**Septin (A0A8D1AV54), Sus scrofa**

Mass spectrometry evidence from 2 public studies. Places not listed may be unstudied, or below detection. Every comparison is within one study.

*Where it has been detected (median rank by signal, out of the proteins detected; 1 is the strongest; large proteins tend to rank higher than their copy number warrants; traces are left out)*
• small intestine submucosa  rank 210 of 1300 (1 study)
• heart  rank 620 of 1400 (1 study)
• vocal fold  rank 790 of 1600 (1 study)